Title: NAD+ and ATP in skeletal muscle of mdx dystrophic mice versus C57BL/10 wild-type mice

The mdx mouse carries a nonsense mutation in the dystrophin gene and is the standard model of Duchenne muscular dystrophy. Without dystrophin, neuronal nitric oxide synthase (nNOS) is no longer anchored at the sarcolemma, which is thought to impair muscle perfusion and metabolism. Whole skeletal muscles from male mdx mice and wild-type mice of the matching C57BL/10 background were snap-frozen. A targeted panel of five energy-related metabolites, including NAD+ and ATP, was then measured.

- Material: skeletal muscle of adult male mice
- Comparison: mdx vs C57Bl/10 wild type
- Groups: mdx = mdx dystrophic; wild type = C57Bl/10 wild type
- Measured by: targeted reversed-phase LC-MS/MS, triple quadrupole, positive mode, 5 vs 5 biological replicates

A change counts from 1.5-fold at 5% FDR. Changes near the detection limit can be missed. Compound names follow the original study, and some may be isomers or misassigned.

Of 5 compounds tested, none was higher and 2 lower in “mdx” than in “wild type”.

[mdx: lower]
NAD+: 1.9×, 5/5 agree; ATP: 1.5×, 5/5 agree.

Both changes point the same way. NAD+, the central redox cofactor and substrate for sirtuins and PARPs, and ATP are lower in dystrophic muscle, consistent with an energetic deficit. Dystrophic muscle also contains necrotic and regenerating fibres and inflammatory infiltrate, so part of the difference may reflect altered tissue composition rather than changes within healthy fibres.